## Metabolites identified in grapefruit (Citrus x paradisi) peel ethanol extract

Grapefruit peel was extracted with ethanol and analysed by reverse-phase liquid chromatography with positive-mode tandem mass spectrometry, and compounds were named by spectral library matching. Citrus peel is rich in specialised metabolites such as polymethoxylated flavones, coumarins and limonoid triterpenes, many of which are concentrated in the oil glands of the rind.

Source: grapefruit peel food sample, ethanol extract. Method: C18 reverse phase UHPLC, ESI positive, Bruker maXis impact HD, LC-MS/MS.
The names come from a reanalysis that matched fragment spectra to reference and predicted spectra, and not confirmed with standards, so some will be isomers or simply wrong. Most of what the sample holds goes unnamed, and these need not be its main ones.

- 1-beta-D-Glucopyranosyl-tryptophan
- 5-Demethylnobiletin
- 6-Demethoxytangeretin
- Citropten
- Feruloylagmatine
- Feruloylputrescine
- Isosakuranetin
- Limonin
- Meranzin
- Tryptophan

The list is typical of citrus rind. It includes the polymethoxylated flavones 5-demethylnobiletin and 6-demethoxytangeretin, the coumarins citropten and meranzin, and the bitter limonoid limonin. Feruloylputrescine is a hydroxycinnamoyl amine long known from citrus tissues, and feruloylagmatine is a related hydroxycinnamic acid amide.